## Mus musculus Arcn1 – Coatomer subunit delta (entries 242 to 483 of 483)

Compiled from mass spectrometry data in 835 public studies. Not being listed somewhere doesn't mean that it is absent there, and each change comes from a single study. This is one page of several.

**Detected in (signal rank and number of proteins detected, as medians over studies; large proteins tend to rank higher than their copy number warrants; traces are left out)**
  mast cells [rank 1200 of 6600 (1 study)]
  immortalized bone marrow-derived macrophages [rank 970 of 4400 (5 studies, 600 to 1500)]
  Th17 cells [rank 980 of 4600 (2 studies, 830 to 1100)]
  ileum (Mus musculus with Schistosoma mansoni) [rank 480 of 1100 (1 study)]
  Hoxb8 progenitor cells [rank 1000 of 4800 (1 study)]
  C2C12 myotubes [rank 900 of 3700 (4 studies, 600 to 1300)]
  pancreatic epithelial cells [rank 1100 of 5400 (1 study)]
  CT26 cells [rank 700 of 2100 (1 study)]
  cortico-hippocampal neurons [rank 950 of 3800 (1 study)]
  primary neurons [rank 1100 of 5000 (2 studies, 600 to 1600)]
  BMA3.1A7 cells [rank 1100 of 5500 (1 study)]
  pulmonary artery smooth muscle cells [rank 730 of 2200 (1 study)]
  LSK hematopoietic stem and progenitor cells [rank 610 of 1500 (1 study)]
  aortic root [rank 780 of 2400 (1 study)]
  pre-B cells [rank 860 of 3000 (2 studies, 760 to 960)]
  cortical GFP-negative cells [rank 990 of 3900 (2 studies, 940 to 1000)]
  cochlea [rank 580 of 1300 (1 study)]
  C2C12 myoblasts [rank 670 of 1700 (1 study)]
  splenic red pulp macrophages [rank 1300 of 6400 (1 study)]
  heart left ventricle [rank 970 of 3500 (6 studies, 540 to 1500)]
  dentate gyrus [rank 1100 of 4700 (1 study)]
  hepatocytes [rank 1200 of 5300 (4 studies, 400 to 2200)]
  right ventricle [rank 1100 of 4800 (4 studies, 890 to 1800)]
  skin [rank 850 of 2600 (4 studies, 340 to 890)]
  glomerulus [rank 1100 of 4200 (5 studies, 540 to 1300)]
  hippocampal CA pyramidal cell layer [rank 1000 of 3800 (1 study)]
  retina [rank 1000 of 3800 (14 studies, middle half 880 to 1200)]
  orthotopic ovarian tumor [rank 520 of 930 (1 study)]
  activated T cells [rank 820 of 2300 (1 study)]
  synovial fluid [rank 760 of 2000 (1 study)]
  aortic arch [rank 780 of 1900 (2 studies, 510 to 1000)]
  fetal liver HSPCs [rank 1100 of 3800 (1 study)]
  nucleus accumbens [rank 1300 of 5400 (1 study)]
  primary hepatocytes [rank 1300 of 4900 (2 studies, 660 to 1900)]
  Hepa 1-6 cells [rank 1400 of 6100 (2 studies, 1400 to 1500)]
  aorta [rank 1100 of 3600 (5 studies, 690 to 1300)]
  cardiomyocytes [rank 1400 of 5800 (2 studies, 920 to 1900)]
  intestinal villus [rank 590 of 1000 (1 study)]
  mammary tumor cells [rank 970 of 2800 (2 studies, 790 to 1100)]
  adipose tissue [rank 1500 of 6500 (1 study)]
  Pfa1 embryonic fibroblasts [rank 810 of 1900 (1 study)]
  brain [rank 1300 of 5000 (43 studies, middle half 1100 to 1700)]
  cornea [rank 640 of 1100 (1 study)]
  splenic CD4+ T cells [rank 780 of 1700 (1 study)]
  type II pneumocytes [rank 760 of 1600 (1 study)]
  blood plasma [rank 930 of 2400 (1 study)]
  muscle [rank 1100 of 3500 (2 studies, 1100 to 1200)]
  dentate gyrus granule cell layer [rank 1200 of 3700 (1 study)]
  pancreatic cancer cells [rank 1600 of 7100 (1 study)]
  heart [rank 1300 of 4200 (28 studies, middle half 1100 to 1800)]
  tear fluid [rank 710 of 1300 (2 studies, 660 to 760)]
  cultured hippocampal neurons [rank 1300 of 4400 (1 study)]
  superior mesenteric artery [rank 1000 of 2400 (1 study)]
  brown adipose tissue [rank 1300 of 3800 (12 studies, middle half 1100 to 1300)]
  saliva [rank 1100 of 2700 (1 study)]
  hippocampus [rank 1400 of 4500 (37 studies, middle half 1100 to 1800)]
  olfactory bulb [rank 1300 of 3600 (3 studies, 1000 to 1700)]
  left ventricle [rank 1400 of 4700 (6 studies, 800 to 1900)]
  frontal cortex [rank 1600 of 5400 (2 studies, 1300 to 1800)]
  intestinal crypt (Paneth cell-enriched) [rank 670 of 1000 (1 study)]
  skeletal muscle [rank 1300 of 3700 (12 studies, middle half 930 to 1900)]
  intestinal crypts [rank 1300 of 3800 (2 studies, 1000 to 1600)]
  reticulocytes [rank 960 of 2000 (1 study)]
  cerebrospinal fluid [rank 1100 of 2800 (1 study)]
  femur [rank 1300 of 3700 (2 studies, 690 to 2000)]
  cerebral cortex [rank 1500 of 4800 (14 studies, middle half 1300 to 1900)]
  back skin dermis [rank 950 of 1900 (1 study)]
  calvaria [rank 1500 of 4600 (1 study)]
  hippocampal slice culture [rank 940 of 1800 (1 study)]
  soleus muscle [rank 1600 of 4800 (5 studies, 1200 to 2200)]
  sperm [rank 1500 of 4200 (3 studies, 610 to 1500)]
  hypothalamus [rank 1800 of 6200 (6 studies, 970 to 2400)]
  brainstem [rank 1600 of 5000 (2 studies, 1200 to 2000)]
  forearm bone [rank 1800 of 6400 (1 study)]
  abscess interface (Mus musculus with Staphylococcus aureus) [rank 1100 of 2200 (1 study)]
  cerebellum [rank 1400 of 3600 (11 studies, middle half 1300 to 1700)]
  CGR8 cells [rank 1800 of 6000 (1 study)]
  pelvis [rank 1800 of 6100 (1 study)]
  corpus callosum [rank 1700 of 5100 (2 studies, 1500 to 1900)]
  striatum [rank 1900 of 5700 (7 studies, 810 to 2200)]
  suprachiasmatic nucleus [rank 960 of 1500 (1 study)]
  kidney abscess (Mus musculus with Staphylococcus aureus) [rank 1200 of 2100 (1 study)]
  kidney cortex [rank 1100 of 1700 (1 study)]
  rectus femoris muscle [rank 1300 of 2700 (1 study)]
  spinal cord [rank 1500 of 3400 (4 studies, 1100 to 2100)]
  tendon [rank 1400 of 3000 (2 studies, 500 to 2400)]
  triceps brachii muscle [rank 1200 of 2000 (1 study)]
  ear dermis [rank 1200 of 2000 (1 study)]
  cortex [rank 1800 of 4200 (3 studies, 1000 to 1800)]
  tibialis anterior muscle [rank 1500 of 3000 (1 study)]
  gastrocnemius muscle [rank 1700 of 3800 (4 studies, 680 to 2100)]
  kidney (Mus musculus with Mouse kidney parvovirus) [rank 1300 of 2100 (1 study)]
  urine [rank 1300 of 2000 (1 study)]
  ventral tegmental area [rank 1700 of 3200 (1 study)]
  Purkinje cells [rank 1700 of 2600 (1 study)]
  circle of Willis [rank 2100 of 4000 (1 study)]
  quadriceps muscle [rank 2100 of 4000 (3 studies, 1300 to 2600)]
  cerebral microvessels [rank 1600 of 2300 (1 study)]
  liver-recruited macrophages [rank 2400 of 4600 (1 study)]
  mixed forebrain culture [rank 2000 of 3300 (1 study)]
  muscle-tendon junction [rank 2100 of 3400 (1 study)]

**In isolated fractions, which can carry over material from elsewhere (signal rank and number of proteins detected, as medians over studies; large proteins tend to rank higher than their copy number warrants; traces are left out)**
  primary myoblasts, cytoplasm [rank 190 of 3800 (1 study)]
  liver, post-nuclear supernatant [rank 230 of 3800 (1 study)]
  C2C12 cells, cytoplasm [rank 360 of 6900 (1 study)]
  embryonic fibroblasts, membranes [rank 280 of 3700 (1 study)]
  pancreas, soluble fraction [rank 310 of 4000 (1 study)]
  MIN6 cells, culture medium [rank 160 of 1100 (1 study)]
  COPI vesicles [rank 120 of 560 (1 study)]
  astrocytes, culture medium [rank 330 of 3400 (1 study)]
  cortical neurons, membranes [rank 270 of 1900 (1 study)]
  gonadal white adipocytes, culture medium [rank 510 of 6900 (1 study)]
  MH-S cells, extracellular vesicles [rank 410 of 4300 (1 study)]
  bone marrow, cytoplasm [rank 540 of 7300 (1 study)]
  brain, nucleus [rank 360 of 3100 (1 study)]
  cortical cultures, culture medium [rank 330 of 2500 (1 study)]
  gastrocnemius muscle, soluble fraction [rank 440 of 4300 (1 study)]
  cortical cultures, culture medium (Mus musculus with Human alphaherpesvirus 1) [rank 340 of 2600 (1 study)]
  macrophages, ribosomes [rank 260 of 1400 (1 study)]
  small intestinal epithelial cells, cytosol [rank 490 of 4900 (1 study)]
  liver, cytoplasm [rank 560 of 6600 (1 study)]
  neocortex, 80S ribosomes [rank 340 of 2200 (1 study)]
  bone marrow neutrophils, neutrophil extracellular traps [rank 520 of 4600 (1 study)]
  J774 macrophages, light membranes [rank 430 of 3100 (1 study)]
  MC3T3-E1 cells, matrix vesicles [rank 320 of 1600 (1 study)]
  bone marrow, membranes [rank 760 of 8500 (1 study)]
  retina, membranes [rank 550 of 4200 (1 study)]
  liver, extracellular vesicles [rank 310 of 1400 (1 study)]
  bone marrow neutrophils, neutrophil extracellular traps (Mus musculus with SFTS virus) [rank 560 of 4200 (1 study)]
  intestinal organoids, mitochondria [rank 460 of 2700 (1 study)]
  retina outer nuclear layer, outer nuclear layer [rank 520 of 3200 (1 study)]
  pancreatic cancer cells, culture medium [rank 490 of 2800 (1 study)]
  mesothelial cells, cytosol [rank 620 of 4200 (1 study)]
  embryonic fibroblasts, cytoplasm [rank 430 of 2000 (1 study)]
  stem cells, chromatin [rank 630 of 4300 (1 study)]
  liver, extracellular matrix [rank 520 of 2800 (1 study)]
  retina photoreceptor segments, photoreceptor segments [rank 540 of 3000 (1 study)]
  fibroblasts, culture medium [rank 430 of 1900 (2 studies, 400 to 450)]
  hepatic stellate cells, cytosol [rank 560 of 3100 (1 study)]
  brain microvessels, microvascular fragments [rank 980 of 9100 (1 study)]
  testis, 80S ribosomes [rank 390 of 1400 (1 study)]
  brain endothelial cells, extracellular vesicles [rank 760 of 4900 (1 study)]
  SCLC cells, extracellular vesicles [rank 520 of 2300 (1 study)]
  cortical neuron soma, soma [rank 890 of 5800 (1 study)]
  heart left ventricle, soluble fraction [rank 730 of 3800 (1 study)]
  heart, decellularized extracellular matrix [rank 600 of 2600 (1 study)]
  iKras PDAC cells, OOPS organic phase [rank 660 of 2800 (1 study)]
  heart, membranes [rank 870 of 4900 (1 study)]
  lung, soluble fraction [rank 550 of 1900 (1 study)]
  embryonic stem cells, cytosol [rank 740 of 3300 (1 study)]
  tail tendon, soluble fraction [rank 670 of 2600 (1 study)]
  brain, pericentric heterochromatin [rank 700 of 2800 (1 study)]
  embryonic stem cells, nuclear extract [rank 700 of 2700 (1 study)]
  RAW264.7 cells, phagosomes [rank 750 of 2800 (1 study)]
  9091 pancreatic cancer cells, culture medium [rank 750 of 2700 (1 study)]
  cerebral cortex, synaptosomes [rank 1000 of 4800 (1 study)]
  embryonic stem cells, nucleus [rank 1100 of 5400 (2 studies, 810 to 1300)]
  cancer-associated fibroblasts, culture medium [rank 850 of 3400 (1 study)]
  T-cell blasts, exosomes [rank 820 of 3100 (1 study)]
  GT1-7 cells, light organelle pellet [rank 880 of 3500 (1 study)]
  liver, membranes [rank 880 of 3500 (1 study)]
  small intestinal epithelial cells, membranes [rank 1200 of 6400 (1 study)]
  GT1-7 cells, mitochondria [rank 900 of 3400 (1 study)]
  E0771 LM2 cells, plasma membrane [rank 900 of 3300 (1 study)]
  epiblast stem cells, chromatin [rank 980 of 4000 (1 study)]
  liver, nuclear extract [rank 1300 of 6500 (1 study)]
  mesothelial cells, membranes [rank 1300 of 6000 (1 study)]
  hippocampus, synaptosomes [rank 1200 of 4800 (1 study)]
  lung, nuclear extract [rank 1500 of 7400 (1 study)]
  cerebral cortex, cytosol [rank 1600 of 8200 (1 study)]
  early differentiated embryonic stem cells, chromatin [rank 1200 of 4200 (1 study)]
  hippocampus, cytosol [rank 1600 of 7800 (1 study)]
  pluripotent stem cells, chromatin [rank 1400 of 5600 (1 study)]
  kidney, nuclear extract [rank 1700 of 7200 (1 study)]
  C2C12 cells, nucleus [rank 1600 of 5800 (1 study)]
  cerebral cortex, synaptoneurosomes [rank 2000 of 8600 (1 study)]

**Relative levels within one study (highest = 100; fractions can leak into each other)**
  liver 100, kidney 69, brain 38
  thymus 100, spleen 70, lung 51, kidney 26
  liver 100, kidney 84, brain 48
  large intestine 100, stomach 77, small intestine 72, liver 66, down to skeletal muscle 25
  fractions of neural stem cells: cytosol 100, whole 72, nucleus 25
  fractions of 4T1 cells: 2800 g pellet 100, large extracellular vesicles 73, blebbisomes 49, small extracellular vesicles 33, down to motile vesicles 8

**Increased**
  secreted proteins in concentrated culture supernatant of mouse 9091 pancreatic cancer cells | trametinib plus nintedanib (3 days) vs untreated | 1.9× (n=3)
  secreted proteins in concentrated culture supernatant of mouse 9091 pancreatic cancer cells | trametinib plus nintedanib (7 days) vs untreated | 1.8× (n=3)
  aorta segments of adult male Ldlr-/- mice | angiotensin II infusion vs saline | 1.8× (n=48)
  aorta of Ldlr-deficient mice | high-fat diet vs regular chow diet, 3 months | 2.3× (n=4)
  cerebellar synaptosomes of postnatal day 14 mice | Cstb knockout vs wild type | 1.7× (n=5)
  cochleae of male BALB/c mice vs cochleae of adult male BALB/c mice | neonatal vs normal-hearing adult | 1.8× (n=3)
  hearts of 26-day-old Bud23 fl/fl mice | Bud23 knockout (Mck-Cre) vs Cre-negative littermate control | 1.6× (n=3)
  immortalized bone-marrow-derived macrophages from mice | Pam3CSK4 (100 ng/mL, 6 h) vs untreated | 1.6× (n=3)
  immortalized bone-marrow-derived macrophages from mice | transfected Kdo2-lipid A (1 ng/mL, 24 h) vs untreated | 1.5× (n=3)
  immortalized bone-marrow-derived macrophages from mice | Pam3CSK4 priming then transfected Kdo2-lipid A vs untreated | 1.7× (n=3)
  immortalized bone-marrow-derived macrophages from mice | Pam3CSK4 priming then transfected lipid IVa vs untreated | 1.6× (n=3)
  mouse kidney medullary (KM) cells | ethanol vs untreated, in wild-type cells | 1.5× (n=3)
  lung tissue of mice | bleomycin vs saline, in Vcan heterozygous mice | 1.8× (n=3)
  mouse macrophages in culture | Neisseria OMVs (50 µg/mL, 24 h) vs PBS | 1.5× (n=3)
  cultured primary mouse mast cells | IgE, IL-4 and IL-33 vs untreated | 1.8× (n=4)
  oocytes isolated from mouse ovaries | postnatal day 5 vs day 2 | 1.6× (n=6)
  subcutaneous white adipose tissue of adult male C57BL/6 mice | high-fat diet vs control diet | 1.5× (n=6)
  triceps muscle of mice | exercise training vs sedentary | 1.8× (n=5)

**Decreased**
  blastocysts from C57BL/6J female x PWK/PhJ male mice, cultured in vitro from 8-cell embryos vs full-grown oocytes of C57BL/6J female mice | blastocyst vs full-grown oocyte | 2.3× (n=2)
  brain of C57BL/6J mice | 4 weeks vs 1 week of age | 1.7× (n=9)
  EpCAM+ colonic epithelial cells sorted from distal colon of C57BL/6 mice | wild-type C. rodentium-attached cells (6 dpi) vs uninfected | 1.4× (n=3)
  mouse embryonic fibroblasts and early iPSC colonies during reprogramming with Yamanaka factors | CYLD-deficient vs wild-type, day 3 of reprogramming | 1.7× (n=3)
  mouse embryonic fibroblasts and early iPSC colonies during reprogramming with Yamanaka factors | CYLD-deficient vs wild-type, day 4 of reprogramming | 2.1× (n=3)
  conditioned Opti-MEM medium (secretome) of doxycycline-induced Cas9 mouse embryonic fibroblasts | Dmxl1 and Dmxl2 double knockout vs control sgRNA | 2× (n=5)
  ribosome-associated proteins enriched by RAPIDASH from mouse E14 embryonic stem cells vs ribosome-containing sucrose cushion pellet from mouse E14 embryonic stem cells | RAPIDASH eluate vs sucrose cushion pellet | 1.4× (n=3)
  mouse NIH-3T3 fibroblasts | valinomycin with oleic acid vs valinomycin alone | 1.8× (n=3)
  phagosomes isolated from RAW264.7 mouse macrophages | IFN-γ activation vs resting | 1.9× (n=3)
  sciatic nerve of C57BL/6J mice | 14-week-old vs 4-week-old females | 1.7× (n=3)

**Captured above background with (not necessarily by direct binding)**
  Strep-Tactin pull-downs from short-term expanded primary CD4+ T cells of mice | CD5-OST pull-down vs wild-type control pull-down, not stimulated | 2.9× (n=3)
  Strep-Tactin pull-downs from short-term expanded primary CD4+ T cells of mice | CD5-OST pull-down vs wild-type control pull-down, anti-CD3 and anti-CD4 stimulation for 120 s | 4× (n=3)
  Strep-Tactin pull-downs from short-term expanded primary CD4+ T cells of mice | CD5-OST pull-down vs wild-type control pull-down, anti-CD3 and anti-CD4 stimulation for 300 s | 3.2× (n=3)
  Strep-Tactin pull-downs from short-term expanded OT-I CD8+ T cells of mice | CD3ζ-OST pull-down vs untagged control, both stimulated with N4 for 30 s | 4.4× (n=3)
  anti-FLAG pull-downs from Atg7 knockout mouse embryonic fibroblasts | ATG7(2) pull-down vs empty vector pull-down | 2.3× (n=3)
  RIME antibody pull-downs from mouse Neuro-2a cells | anti-ARGLU1 pull-down vs IgG, both vehicle-treated | quantified only in ARGLU1 vehicle (n=2)
  streptavidin pull-downs from mouse P19 cells expressing gamma1-COP-ultraID vs streptavidin pull-downs from mouse P19 cells expressing ultraID-Ago2 | gamma1-COP-ultraID pull-down vs Ago2-ultraID pull-down, mock-treated | quantified only in gamma1-COP mock (n=3)
  streptavidin pull-downs from mouse P19 cells expressing gamma2-COP-ultraID vs streptavidin pull-downs from mouse P19 cells expressing ultraID-Ago2 | gamma2-COP-ultraID pull-down vs Ago2-ultraID pull-down, mock-treated | quantified only in gamma2-COP mock (n=3)
  pull-downs with biotinylated peptides from sciatic nerve axoplasm of mice | R3 peptide pull-down vs A3 control peptide pull-down | 12× (n=3)
  pull-downs with biotinylated peptides from sciatic nerve axoplasm of mice | R4 peptide pull-down vs N4 control peptide pull-down | quantified only in R4 peptide (n=3)

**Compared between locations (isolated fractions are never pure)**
  extracellular vesicles from mouse 4T1 breast cancer cells | MoVes vs small EVs | 3.1× lower (n=3)
  extracellular vesicles from mouse 4T1 breast cancer cells | MoVes vs large EVs | 9× lower (n=3)
  Mus musculus | brain capillary fraction vs whole brain lysate | 1.7× lower (n=4)
  Mus musculus | isolated brain endothelial cells vs full brain tissue | 2.1× higher (n=4)
  Mus musculus | secretory progenitors and deep crypt secretory cells vs stem cells | 2× higher (n=3)
  Mus musculus | distal vs proximal colon epithelium | 1.7× lower (n=4)
  Mus musculus | dorsal spinal cord vs dorsal root ganglia | 1.9× lower (n=6)
  Mus musculus | kidney vs brain | 1.8× higher (n=2)
  Mus musculus | kidney vs brain | 1.7× higher (n=2)
  Mus musculus nuclear extract | kidney vs liver, ZT4 | 1.5× lower (n=3)
  Mus musculus | Lgr5-high cells vs Lgr5-low cells | 1.5× lower (n=12)
  Mus musculus | liver vs brain | 2.6× higher (n=2)
  Mus musculus | liver vs brain | 2.1× higher (n=2)
  Mus musculus | lung vs kidney | 1.7× higher (n=3)
  Mus musculus nuclear extract | lung vs liver, ZT7 | 1.7× lower (n=3)
  mouse neural stem cells | nucleus vs whole cell input | 2.9× lower (n=4)
  mouse neural stem cells | nucleus vs cytosol | 4× lower (n=4)
  Mus musculus T-cell blasts | TIS vs parental cell lysate | 2.5× lower (n=3)

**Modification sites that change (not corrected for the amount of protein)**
  S220 phosphorylation (Q5XJY5): quiescent primary lung fibroblasts from mice, grown to confluence in culture | 450 mOsm/l medium vs 350 mOsm/l control, both at 37 °C | 1.4× higher (n=2)
  S259 phosphorylation (Q5XJY5): isolated pancreatic islets of mice | norepinephrine (30 min) vs untreated | 3.4× lower (n=3)
  S493 phosphorylation (Q5XJY5): mouse Ba/F3 pro-B cells expressing JAK2 | JAK2 V617F vs wild-type JAK2, both untreated | quantified only in V617F untreated (n=4)
  S493 phosphorylation (Q5XJY5): quiescent primary lung fibroblasts from mice, grown to confluence in culture | 450 mOsm/l medium vs 350 mOsm/l control, both at 37 °C | 1.5× lower (n=2)
  S493 phosphorylation (Q5XJY5): quiescent primary lung fibroblasts from mice, grown to confluence in culture | 32 °C vs 37 °C, both in 350 mOsm/l medium | 2.3× lower (n=2)